# Nucleosome assembly protein 1 like 4 (NAP1L4), Canis lupus [J9P4X0]

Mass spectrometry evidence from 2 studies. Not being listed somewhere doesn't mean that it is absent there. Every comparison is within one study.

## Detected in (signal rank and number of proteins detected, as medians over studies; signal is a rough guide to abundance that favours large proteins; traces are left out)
* endothelial colony-forming cells: rank 670 of 7200 (1 study)
* MDCK cells (Canis lupus familiaris with Influenza A virus): rank 480 of 1300 (1 study)
* SI-6 cells (Canis lupus familiaris with Influenza A virus): rank 550 of 1300 (1 study)